## Microglia from 12-month-old APP NL-G-F knock-in versus wild-type mice (1 to 355 of 1067)

Microglia were isolated by CD11b magnetic sorting from the cerebrum of 12-month-old App NL-G-F knock-in mice and age-matched wild-type mice. The knock-in mice carry a humanized amyloid-beta sequence with Swedish, Arctic and Iberian mutations in the endogenous App gene and have extensive amyloid plaque pathology at this age.

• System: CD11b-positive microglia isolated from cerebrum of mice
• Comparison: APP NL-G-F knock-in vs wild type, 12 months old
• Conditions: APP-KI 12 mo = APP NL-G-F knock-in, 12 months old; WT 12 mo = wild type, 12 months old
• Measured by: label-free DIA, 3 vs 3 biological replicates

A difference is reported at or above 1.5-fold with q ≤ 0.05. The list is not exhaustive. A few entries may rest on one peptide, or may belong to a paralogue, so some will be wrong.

Of 5925 proteins compared, 545 were higher and 522 lower in “APP-KI 12 mo” than in “WT 12 mo”.

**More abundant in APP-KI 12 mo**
gene,protein,fold_change,consistent_replicates,q
Fabp5,Fatty acid-binding protein 5,48×,3/3,5e-05
Cd74,H-2 class II histocompatibility antigen gamma chain,35×,3/3,6e-05
Itgax,Integrin alpha-X,32×,3/3,0.0006
Heatr3,HEAT repeat-containing protein 3,32×,3/3,0.0002
Htra1,Serine protease HTRA1,26×,3/3,0.0002
H2-Ab1,"H-2 class II histocompatibility antigen, A beta chain",22×,3/3,8e-05
Dck,Deoxycytidine kinase,22×,3/3,0.03
Fabp3,"Fatty acid-binding protein, heart",21×,3/3,5e-05
Actr3b,Actin-related protein 3B,18×,3/3,0.006
Adss1,Adenylosuccinate synthetase isozyme 1,15×,3/3,5e-05
Apoe,Apolipoprotein E,14×,3/3,5e-05
Baiap2,BAR/IMD domain-containing adapter protein 2,14×,3/3,0.0002
Azi2,5-azacytidine-induced protein 2,13×,2/2,0.0004
Tgoln1/Tgoln2,Trans-Golgi network integral membrane protein 1,13×,3/3,0.01
Ankh,Mineralization regulator ANKH,12×,3/3,0.0001
Jak2,Tyrosine-protein kinase JAK2,11×,3/3,0.02
Tktl1,Transketolase-like protein 1,11×,3/3,0.0004
Zmym3,Zinc finger MYM-type protein 3,11×,3/3,0.001
Fgf1,Fibroblast growth factor 1,11×,3/3,0.01
Cpt1c,Palmitoyl thioesterase CPT1C,10×,3/3,0.0006
Slfn5,Schlafen family member 5,9.3×,3/3,0.002
Lgals3,Galectin-3,8.7×,3/3,5e-05
Clec7a,C-type lectin domain family 7 member A,8.5×,3/3,5e-05
Acaca,Acetyl-CoA carboxylase 1,8.1×,3/3,4e-05
Ifi211,Interferon-activable protein 211,8.1×,3/3,5e-05
Hcar2,Hydroxycarboxylic acid receptor 2,8.1×,3/3,0.005
Olfm1,Noelin,7.9×,3/3,0.003
Cd63,CD63 antigen,7.7×,3/3,0.0002
Akt3,RAC-gamma serine/threonine-protein kinase,7.7×,3/3,0.006
Cntnap1,Contactin-associated protein 1,7.3×,3/3,5e-05
Mfsd12,Major facilitator superfamily domain-containing protein 12,6.8×,3/3,0.0006
Pacsin1,Protein kinase C and casein kinase substrate in neurons protein 1,6.7×,3/3,0.0001
Hpcal4,Hippocalcin-like protein 4,6.6×,3/3,6e-05
Ifi204,Interferon-activable protein 204,6.6×,3/3,6e-05
Rmdn2,Regulator of microtubule dynamics protein 2,6.5×,3/3,0.007
Entpd2,Ectonucleoside triphosphate diphosphohydrolase 2,6.3×,3/3,0.003
Iigp1,Interferon-inducible GTPase 1,6.2×,3/3,0.04
Soat1,Sterol O-acyltransferase 1,5.7×,3/3,9e-05
Hacd2,Very-long-chain (3R)-3-hydroxyacyl-CoA dehydratase 2,5.5×,3/3,0.004
Plp2,Proteolipid protein 2,5.4×,3/3,0.0002
Ifit1,Antiviral innate immune response effector IFIT1,5.2×,3/3,0.002
Nceh1,Neutral cholesterol ester hydrolase 1,5.1×,3/3,0.0002
Acot11,Acyl-coenzyme A thioesterase 11,5.1×,3/3,0.0002
Myo5a,Unconventional myosin-Va,5×,3/3,0.0008
Cyp51a1,Lanosterol 14-alpha demethylase,5×,3/3,0.004
Ncan,Neurocan core protein,5×,3/3,0.01
Fgf2,Fibroblast growth factor 2,4.9×,3/3,0.002
Slc2a13,Proton myo-inositol cotransporter,4.9×,3/3,0.006
Crip1,Cysteine-rich protein 1,4.7×,3/3,0.0002
Chst12,Carbohydrate sulfotransferase 12,4.7×,3/3,0.01
Oas1a,2'-5'-oligoadenylate synthase 1A,4.4×,3/3,0.002
Hapln1,Hyaluronan and proteoglycan link protein 1,4.2×,3/3,0.004
Capg,Macrophage-capping protein,4.2×,3/3,6e-05
Myo6,Unconventional myosin-VI,4.2×,3/3,0.03
Rell1,RELT-like protein 1,4×,3/3,0.008
Ddx31,ATP-dependent DNA helicase DDX31,4×,3/3,0.0002
Ifit2,Interferon-induced protein with tetratricopeptide repeats 2,4×,3/3,0.003
Vat1,Synaptic vesicle membrane protein VAT-1 homolog,4×,3/3,5e-05
Atp9a,Probable phospholipid-transporting ATPase IIA,3.9×,3/3,0.03
Inf2,Inverted formin-2,3.9×,3/3,0.03
Ag2,Uncharacterized protein C11orf96 homolog,3.8×,3/3,0.006
Ephx1,Epoxide hydrolase 1,3.8×,3/3,0.0001
Tmed3,Transmembrane emp24 domain-containing protein 3,3.6×,3/3,0.002
Trem2,Triggering receptor expressed on myeloid cells 2,3.6×,3/3,0.0003
Kcnj2,Inward rectifier potassium channel 2,3.6×,3/3,0.01
Plaat3,Phospholipase A and acyltransferase 3,3.6×,3/3,0.0007
Cybb,NADPH oxidase 2,3.5×,3/3,0.0003
Fam234b,Protein FAM234B,3.5×,3/3,0.03
Anxa2,Annexin A2,3.4×,3/3,0.0001
Psat1,Phosphoserine aminotransferase,3.4×,3/3,0.0003
Gla,Alpha-galactosidase A,3.3×,3/3,0.0003
Ifit3,Interferon-induced protein with tetratricopeptide repeats 3,3.3×,3/3,0.0004
Tmem163,Transmembrane protein 163,3.3×,3/3,0.005
Syt1,Synaptotagmin-1,3.2×,3/3,0.0004
Dnajb14,DnaJ homolog subfamily B member 14,3.2×,3/3,0.0004
Lmna,Prelamin-A/C,3.2×,3/3,0.0004
Cyfip2,Cytoplasmic FMR1-interacting protein 2,3.1×,3/3,0.002
P10404,MLV-related proviral Env polyprotein,3.1×,3/3,0.03
Gnb5,Guanine nucleotide-binding protein subunit beta-5,3.1×,3/3,0.009
Mrc2,C-type mannose receptor 2,3.1×,2/2,0.04
Abcg3,ATP-binding cassette sub-family G member 3,3.1×,3/3,0.01
Homer1,Homer protein homolog 1,3.1×,3/3,0.002
Dock9,Dedicator of cytokinesis protein 9,3×,3/3,0.05
Chid1,Chitinase domain-containing protein 1,3×,3/3,0.03
Prdx4,Peroxiredoxin-4,3×,3/3,8e-05
Slc30a6,Zinc transporter 6,3×,3/3,0.0007
Anxa5,Annexin A5,3×,3/3,5e-05
Hexa,Beta-hexosaminidase subunit alpha,3×,3/3,6e-05
Sp100,Nuclear autoantigen Sp-100,2.9×,3/3,0.0006
Pgap1,GPI inositol-deacylase,2.9×,3/3,0.001
Fdps,Farnesyl pyrophosphate synthase,2.9×,3/3,7e-05
Acsbg1,Long-chain-fatty-acid--CoA ligase ACSBG1,2.9×,3/3,0.005
Plcxd3,PI-PLC X domain-containing protein 3,2.9×,3/3,0.02
Smim11,Small integral membrane protein 11,2.9×,3/3,0.04
Aldh1b1,"Aldehyde dehydrogenase X, mitochondrial",2.8×,3/3,0.0003
Slc38a10,Solute carrier family 38 member 10,2.8×,3/3,0.007
Apod,Apolipoprotein D,2.8×,3/3,0.001
Dpp10,Inactive dipeptidyl peptidase 10,2.8×,3/3,0.03
Dstyk,Dual serine/threonine and tyrosine protein kinase,2.7×,3/3,0.04
Rap2b,Ras-related protein Rap-2b,2.7×,3/3,0.0006
Epm2aip1,EPM2A-interacting protein 1,2.7×,3/3,0.01
Ddb2,DNA damage-binding protein 2,2.7×,3/3,0.006
Mov10,Putative helicase MOV-10,2.7×,3/3,0.002
Vps13c,Intermembrane lipid transfer protein VPS13C,2.7×,3/3,0.0001
Mgat1,"Alpha-1,3-mannosyl-glycoprotein 2-beta-N-acetylglucosaminyltransferase",2.7×,3/3,0.02
Rnaseh2a,Ribonuclease H2 subunit A,2.7×,3/3,0.006
Tyw1,S-adenosyl-L-methionine-dependent tRNA 4-demethylwyosine synthase TYW1,2.7×,3/3,0.02
Ctsh,Pro-cathepsin H,2.7×,3/3,6e-05
Glb1,Beta-galactosidase,2.6×,3/3,0.0007
Scai,Protein SCAI,2.6×,3/3,0.03
Fbxo28,F-box only protein 28,2.6×,3/3,0.02
Hmgcs1,"Hydroxymethylglutaryl-CoA synthase, cytoplasmic",2.6×,3/3,0.01
Rabac1,Prenylated Rab acceptor protein 1,2.6×,3/3,0.03
Rpl13a,Large ribosomal subunit protein uL13,2.6×,3/3,0.006
Mif,Macrophage migration inhibitory factor,2.6×,3/3,0.001
Tigar,"Fructose-2,6-bisphosphatase TIGAR",2.6×,3/3,0.002
Ctsz,Cathepsin Z,2.6×,3/3,0.0004
Fuom,Fucose mutarotase,2.5×,3/3,0.001
Add2,Beta-adducin,2.5×,3/3,0.003
Elmo2,Engulfment and cell motility protein 2,2.5×,3/3,0.0005
H1-1,Histone H1.1,2.5×,3/3,0.0006
Abhd17c,Alpha/beta hydrolase domain-containing protein 17C,2.5×,3/3,0.02
Pcna,Proliferating cell nuclear antigen,2.5×,3/3,0.0004
Stat1,Signal transducer and activator of transcription 1,2.5×,3/3,0.0004
Isg15,Ubiquitin-like protein ISG15,2.5×,3/3,0.0009
Lrrc41,Leucine-rich repeat-containing protein 41,2.5×,3/3,0.05
Septin3,Neuronal-specific septin-3,2.5×,3/3,0.002
Plekha1,Pleckstrin homology domain-containing family A member 1,2.4×,3/3,0.008
Enpp1,Ectonucleotide pyrophosphatase/phosphodiesterase family member 1,2.4×,3/3,0.006
Syngr1,Synaptogyrin-1,2.4×,3/3,0.0007
Znf335,Zinc finger protein 335,2.4×,3/3,0.01
Epb41l1,Band 4.1-like protein 1,2.4×,3/3,0.003
Cyba,Cytochrome b-245 light chain,2.4×,3/3,0.008
Gys1,"Glycogen [starch] synthase, muscle",2.4×,3/3,0.001
Cluh,Clustered mitochondria protein homolog,2.4×,3/3,0.002
Ephx2,Bifunctional epoxide hydrolase 2,2.4×,3/3,0.01
Mrps24,Small ribosomal subunit protein uS3m,2.4×,3/3,0.02
Ascc2,Activating signal cointegrator 1 complex subunit 2,2.4×,3/3,0.03
Fbxl14,F-box/LRR-repeat protein 14,2.4×,3/3,0.0005
Tbc1d4,TBC1 domain family member 4,2.4×,3/3,0.002
Slc4a4,Electrogenic sodium bicarbonate cotransporter 1,2.4×,3/3,0.0004
Eml2,Echinoderm microtubule-associated protein-like 2,2.4×,3/3,0.0003
Ints10,Integrator complex subunit 10,2.4×,3/3,0.005
Lrpap1,Alpha-2-macroglobulin receptor-associated protein,2.4×,3/3,8e-05
Tmem38b,Trimeric intracellular cation channel type B,2.4×,3/3,0.02
Col4a1,Collagen alpha-1(IV) chain,2.4×,3/3,0.01
Cd68,Macrosialin,2.4×,3/3,0.0002
Dnajb4,DnaJ homolog subfamily B member 4,2.4×,3/3,0.003
Atp1b2,Sodium/potassium-transporting ATPase subunit beta-2,2.4×,3/3,0.001
Mrpl40,Large ribosomal subunit protein mL40,2.4×,3/3,0.004
Ly9,T-lymphocyte surface antigen Ly-9,2.4×,3/3,0.02
Pyhin1,Pyrin and HIN domain-containing protein 1,2.4×,3/3,0.002
Hspa12a,Heat shock 70 kDa protein 12A,2.3×,3/3,0.002
Gtf3c4,General transcription factor 3C polypeptide 4,2.3×,3/3,0.0003
Slc17a7,Vesicular glutamate transporter 1,2.3×,3/3,0.0006
Ak4,"Adenylate kinase 4, mitochondrial",2.3×,3/3,0.0005
Vim,Vimentin,2.3×,3/3,0.001
Stat2,Signal transducer and activator of transcription 2,2.3×,3/3,0.009
Lancl2,LanC-like protein 2,2.3×,3/3,0.002
Chlsn,Cholesin,2.3×,3/3,0.02
Dkc1,H/ACA ribonucleoprotein complex subunit DKC1,2.3×,3/3,0.001
Rnaseh2b,Ribonuclease H2 subunit B,2.3×,3/3,0.002
Srbd1,S1 RNA-binding domain-containing protein 1,2.3×,3/3,0.01

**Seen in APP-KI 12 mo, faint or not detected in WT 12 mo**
gene,protein,replicates_detected
H2-Aa,"H-2 class II histocompatibility antigen, A-B alpha chain",3/3
Acacb,Acetyl-CoA carboxylase 2,3/3
Kynu,Kynureninase,3/3
Tuba3a,Tubulin alpha-3 chain,3/3
Atp6v0d2,V-type proton ATPase subunit d 2,3/3
Arhgap24,Rho GTPase-activating protein 24,3/3
Cant1,Soluble calcium-activated nucleotidase 1,3/3
Rhbdd2,Rhomboid domain-containing protein 2,3/3
Ogfod3,2-oxoglutarate and iron-dependent oxygenase domain-containing protein 3,3/3
Rundc3a,RUN domain-containing protein 3A,3/3
Skt,Sickle tail protein,3/3
Chst2,Carbohydrate sulfotransferase 2,3/3
Atg9a,Autophagy-related protein 9A,3/3
Lysmd1,LysM and putative peptidoglycan-binding domain-containing protein 1,3/3
C4b,Complement C4-B,3/3
Cmc4,Cx9C motif-containing protein 4,3/3
Fga,Fibrinogen alpha chain,3/3
Tmco3,Transmembrane and coiled-coil domain-containing protein 3,3/3
Nmnat1,Nicotinamide/nicotinic acid mononucleotide adenylyltransferase 1,3/3
Slc6a7,Sodium-dependent proline transporter,3/3
Kdelr1,ER lumen protein-retaining receptor 1,3/3
Sidt1,SID1 transmembrane family member 1,3/3
Idua,Alpha-L-iduronidase,3/3
Tbc1d1,TBC1 domain family member 1,3/3
Adgrl1,Adhesion G protein-coupled receptor L1,3/3
ptchd1,Patched domain-containing protein 1,3/3
Epha4,Ephrin type-A receptor 4,3/3
Rab40b,Ras-related protein Rab-40B,3/3
Adgrl3,Adhesion G protein-coupled receptor L3,3/3
Ccdc177,Coiled-coil domain-containing protein 177,3/3

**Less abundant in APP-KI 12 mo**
symbol,name,fold_change,consistent_replicates,q
Mlc1,Membrane protein MLC1,14×,3/3,0.02
Rgs2,Regulator of G-protein signaling 2,8.8×,2/2,0.004
Pyroxd2,Pyridine nucleotide-disulfide oxidoreductase domain-containing protein 2,8.3×,3/3,0.05
Ark2n,Protein ARK2N,8.1×,3/3,0.0005
Bank1,B-cell scaffold protein with ankyrin repeats,7.3×,3/3,0.01
Clec4a,C-type lectin domain family 4 member A,6.3×,3/3,0.0009
C1qtnf5,Complement C1q tumor necrosis factor-related protein 5,6.2×,2/2,0.006
Znf691,Zinc finger protein 691,6.2×,3/3,0.03
Crybb1,Beta-crystallin B1,5.3×,3/3,6e-05
Trp53i11,Tumor protein p53-inducible protein 11,5.2×,3/3,0.003
Sp3,Transcription factor Sp3,4.8×,3/3,0.02
Ehd2,EH domain-containing protein 2,4.6×,3/3,0.0002
Slc18a2,Synaptic vesicular amine transporter,4.3×,3/3,0.01
Ada,Adenosine deaminase,4.2×,3/3,0.001
Dapp1,Dual adapter for phosphotyrosine and 3-phosphotyrosine and 3-phosphoinositide,4.1×,3/3,0.002
Gimap1,GTPase IMAP family member 1,4.1×,3/3,0.03
Cx3cl1,Fractalkine,4.1×,3/3,0.0002
H2ac20/Hist2h2aa1,Histone H2A type 2-C,4.1×,3/3,0.001
Cdc42se1,CDC42 small effector protein 1,4×,3/3,0.006
Arl6ip4,ADP-ribosylation factor-like protein 6-interacting protein 4,3.9×,3/3,0.008
Adrb2,Beta-2 adrenergic receptor,3.8×,2/2,0.005
Apoa1,Apolipoprotein A-I,3.8×,3/3,0.002
Pik3ap1,Phosphoinositide 3-kinase adapter protein 1,3.7×,3/3,5e-05
Tgm2,Protein-glutamine gamma-glutamyltransferase 2,3.6×,3/3,0.0001
Magi1,"Membrane-associated guanylate kinase, WW and PDZ domain-containing protein 1",3.6×,3/3,0.008
P2ry12,P2Y purinoceptor 12,3.6×,3/3,8e-05
Ppig,Peptidyl-prolyl cis-trans isomerase G,3.6×,3/3,0.0002
Camp,Cathelicidin antimicrobial peptide,3.6×,3/3,0.009
Frmd4b,FERM domain-containing protein 4B,3.6×,3/3,0.009
Ddc,Aromatic-L-amino-acid decarboxylase,3.6×,2/2,0.03
Lrrc25,Leucine-rich repeat-containing protein 25,3.6×,3/3,0.0006
Susd3,Sushi domain-containing protein 3,3.5×,3/3,0.003
Hbb-b1,Hemoglobin subunit beta-1,3.5×,3/3,0.05
Rapgef5,Rap guanine nucleotide exchange factor 5,3.4×,3/3,0.01
Mrc1,Macrophage mannose receptor 1,3.4×,3/3,0.03
Grap,GRB2-related adapter protein,3.4×,3/3,0.0005
Lck,Proto-oncogene tyrosine-protein kinase LCK,3.3×,3/3,0.02
Adgre1,Adhesion G protein-coupled receptor E1,3.3×,3/3,5e-05
Hmga1,High mobility group protein HMG-I/HMG-Y,3.3×,3/3,0.002
Cavin3,Caveolae-associated protein 3,3.2×,2/2,0.03
Znf652,Zinc finger protein 652,3.2×,3/3,0.03
Pclo,Protein piccolo,3.2×,3/3,0.009
Pip4k2a,Phosphatidylinositol 5-phosphate 4-kinase type-2 alpha,3.2×,3/3,0.0002
Dok3,Docking protein 3,3.1×,3/3,0.001
Gab1,GRB2-associated-binding protein 1,3.1×,3/3,0.0002
Pkig,cAMP-dependent protein kinase inhibitor gamma,3.1×,3/3,0.0002
Pnp,Purine nucleoside phosphorylase,3.1×,3/3,0.0003
Wasl,Actin nucleation-promoting factor WASL,3×,3/3,0.04
Myo1c,Unconventional myosin-Ic,3×,3/3,0.01
Siglec12,Sialic acid-binding Ig-like lectin 12,3×,3/3,0.003
Septin5,Septin-5,3×,3/3,0.001
Pdlim4,PDZ and LIM domain protein 4,3×,3/3,0.0002
Ptp4a3,Protein tyrosine phosphatase type IVA 3,3×,3/3,0.005
Penk,Proenkephalin-A,3×,2/2,0.04
Mustn1,Musculoskeletal embryonic nuclear protein 1,2.9×,3/3,0.01
Sparcl1,SPARC-like protein 1,2.9×,3/3,7e-05
Adap2,Arf-GAP with dual PH domain-containing protein 2,2.9×,3/3,0.0001
Sorcs2,VPS10 domain-containing receptor SorCS2,2.9×,3/3,0.01
Ggt5,Glutathione hydrolase 5 proenzyme,2.9×,3/3,0.02
Ubn2,Ubinuclein-2,2.9×,2/2,0.004
Sult1a1,Sulfotransferase 1A1,2.9×,3/3,0.001
Luc7l3,Luc7-like protein 3,2.9×,3/3,0.0004
Astn2,Astrotactin-2,2.9×,3/3,0.02
Hba,Hemoglobin subunit alpha,2.9×,3/3,0.04
Clvs2,Clavesin-2,2.8×,3/3,0.005
Lifr,Leukemia inhibitory factor receptor,2.8×,3/3,0.009
Tmem119,Transmembrane protein 119,2.8×,3/3,0.0002
Clstn3,Calsyntenin-3,2.8×,3/3,0.005
Spock2,Testican-2,2.8×,3/3,0.002
Stab1,Stabilin-1,2.8×,3/3,0.003
Lpl,Lipoprotein lipase,2.8×,3/3,0.0006
Csrp2,Cysteine and glycine-rich protein 2,2.8×,3/3,0.01
Slco2b1,Solute carrier organic anion transporter family member 2B1,2.8×,3/3,0.0001
Slc2a5,"Solute carrier family 2, facilitated glucose transporter member 5",2.8×,3/3,7e-05
Actn1,Alpha-actinin-1,2.7×,3/3,0.0008
Cryba4,Beta-crystallin A4,2.7×,3/3,0.001
Cavin1,Caveolae-associated protein 1,2.7×,3/3,0.0002
Eef2k,Eukaryotic elongation factor 2 kinase,2.7×,3/3,0.002
Hyal1,Hyaluronidase-1,2.7×,3/3,0.02
Itga9,Integrin alpha-9,2.7×,3/3,0.01
Fer,Tyrosine-protein kinase Fer,2.7×,3/3,0.0005
Plcb3,"1-phosphatidylinositol 4,5-bisphosphate phosphodiesterase beta-3",2.7×,3/3,0.001
H2ac25/Hist1h2af/H2ac12/…,Histone H2A type 3,2.7×,3/3,0.04
Ngp,Neutrophilic granule protein,2.7×,3/3,0.02
Syk,Tyrosine-protein kinase SYK,2.7×,3/3,0.0004
Serpinc1,Antithrombin-III,2.6×,3/3,0.01
Nfam1,NFAT activation molecule 1,2.6×,3/3,0.0005
Clstn1,Calsyntenin-1,2.6×,3/3,0.0002
Ccdc88a,Girdin,2.6×,3/3,0.03
Gnaz,Guanine nucleotide-binding protein G(z) subunit alpha,2.6×,3/3,0.02
Abhd15,Protein ABHD15,2.6×,3/3,0.0002
Serpini1,Neuroserpin,2.5×,3/3,0.0005
Cx3cr1,CX3C chemokine receptor 1,2.5×,3/3,6e-05
Cmtm7,CKLF-like MARVEL transmembrane domain-containing protein 7,2.5×,3/3,0.004
Sf3b5,Splicing factor 3B subunit 5,2.5×,3/3,0.0002
Wdfy2,WD repeat and FYVE domain-containing protein 2,2.5×,3/3,0.0007
Ckm,Creatine kinase M-type,2.5×,3/3,0.0004
Snx18,Sorting nexin-18,2.5×,3/3,0.0002
Ccdc124,Coiled-coil domain-containing protein 124,2.5×,3/3,0.004
Plekho1,Pleckstrin homology domain-containing family O member 1,2.4×,3/3,0.0002
Fchsd2,F-BAR and double SH3 domains protein 2,2.4×,3/3,0.0008
Enpp4,Bis(5'-adenosyl)-triphosphatase enpp4,2.4×,3/3,0.002
Srgap2,SLIT-ROBO Rho GTPase-activating protein 2,2.4×,3/3,6e-05
Basp1,Brain acid soluble protein 1,2.4×,3/3,0.001
Il16,Pro-interleukin-16,2.4×,3/3,0.0002
Cdk1,Cyclin-dependent kinase 1,2.4×,3/3,0.0008
Plxna4,Plexin-A4,2.4×,3/3,0.02
Gna15,Guanine nucleotide-binding protein subunit alpha-15,2.4×,3/3,0.0003
Omg,Oligodendrocyte-myelin glycoprotein,2.4×,3/3,0.005
Abcb4,Phosphatidylcholine translocator ABCB4,2.4×,3/3,0.04
Itpripl1,"Inositol 1,4,5-trisphosphate receptor-interacting protein-like 1",2.4×,3/3,0.001
Limd2,LIM domain-containing protein 2,2.4×,3/3,0.002
Polr1a,DNA-directed RNA polymerase I subunit RPA1,2.4×,3/3,0.05
Rtn1,Reticulon-1,2.4×,3/3,0.0002
Fam107b,Protein FAM107B,2.4×,3/3,0.002
Kras,GTPase KRas,2.4×,3/3,0.001
Pde2a,"cGMP-dependent 3',5'-cyclic phosphodiesterase",2.3×,3/3,0.003
Lyn,Tyrosine-protein kinase Lyn,2.3×,3/3,0.0001
Rgs19,Regulator of G-protein signaling 19,2.3×,3/3,0.002
Filip1l,Filamin A-interacting protein 1-like,2.3×,3/3,0.03
Serinc3,Serine incorporator 3,2.3×,3/3,0.01
Stk10,Serine/threonine-protein kinase 10,2.3×,3/3,0.0002
Kcnma1,Calcium-activated potassium channel subunit alpha-1,2.3×,3/3,0.003
Cnn2,Calponin-2,2.3×,3/3,0.0007
Ppp1r18,Phostensin,2.3×,3/3,0.0003
Cep135,Centrosomal protein of 135 kDa,2.3×,3/3,0.01
Ssbp1,"Single-stranded DNA-binding protein, mitochondrial",2.3×,3/3,0.001
Gng10,Guanine nucleotide-binding protein G(I)/G(S)/G(O) subunit gamma-10,2.3×,3/3,0.0002
Pip4k2b,Phosphatidylinositol 5-phosphate 4-kinase type-2 beta,2.3×,3/3,0.0004
Lgals9,Galectin-9,2.3×,3/3,0.0002
Ppp1r14b,Protein phosphatase 1 regulatory subunit 14B,2.3×,3/3,0.005
Hic2,Hypermethylated in cancer 2 protein,2.3×,3/3,0.02
Slc40a1,Ferroportin,2.3×,3/3,0.001
Mfge8,Lactadherin,2.2×,3/3,0.004
Pde3b,"cGMP-inhibited 3',5'-cyclic phosphodiesterase 3B",2.2×,3/3,0.0005
Cbln4,Cerebellin-4,2.2×,3/3,0.005
Lst1,Leukocyte-specific transcript 1 protein,2.2×,3/3,0.003
Itpr2,"Inositol 1,4,5-trisphosphate-gated calcium channel ITPR2",2.2×,3/3,0.0004
Smpdl3b,Acid sphingomyelinase-like phosphodiesterase 3b,2.2×,3/3,0.02
Fmnl1,Formin-like protein 1,2.2×,3/3,0.0002
Pid1,"PTB-containing, cubilin and LRP1-interacting protein",2.2×,3/3,0.002
Gkap1,G kinase-anchoring protein 1,2.2×,3/3,0.05
Rit1,GTP-binding protein Rit1,2.2×,3/3,0.004
Bcam,Basal cell adhesion molecule,2.2×,3/3,0.03
Ehmt1,Histone-lysine N-methyltransferase EHMT1,2.2×,3/3,0.02
Arrb2,Beta-arrestin-2,2.2×,3/3,0.0002
Rac3,Ras-related C3 botulinum toxin substrate 3,2.2×,3/3,0.006
Fhit,Bis(5'-adenosyl)-triphosphatase,2.2×,3/3,0.0005
Commd6,COMM domain-containing protein 6,2.1×,3/3,0.0005
Gzma,Granzyme A,2.1×,3/3,0.04
Fscn1,Fascin,2.1×,3/3,0.0001
Map7d1,MAP7 domain-containing protein 1,2.1×,3/3,0.0006
Smad3,Mothers against decapentaplegic homolog 3,2.1×,3/3,0.0004
Rala,Ras-related protein Ral-A,2.1×,3/3,0.0003
Cd38,ADP-ribosyl cyclase/cyclic ADP-ribose hydrolase 1,2.1×,3/3,0.03
Alb,Albumin,2.1×,3/3,0.0009
Cbr2,Carbonyl reductase [NADPH] 2,2.1×,3/3,0.002
Frmd4a,FERM domain-containing protein 4A,2.1×,3/3,0.002
Mau2,MAU2 chromatid cohesion factor homolog,2.1×,3/3,0.004
F11r,Junctional adhesion molecule A,2.1×,3/3,0.0009
Igfbp7,Insulin-like growth factor-binding protein 7,2.1×,3/3,0.04
Bcan,Brevican core protein,2.1×,3/3,0.01

MHC class II components (Cd74, H2-Ab1, and H2-Aa detected only in knock-in microglia) rise together with Fabp5, Itgax, Apoe, Clec7a and Lgals3, pointing to lipid handling and antigen presentation in plaque-associated microglia. Some astrocyte and neuronal proteins shift in both directions (Mlc1 lower; Slc4a4, Ndrg2 and Slc6a1 higher), so part of the list may reflect differences in material carried over or engulfed from neighbouring cells.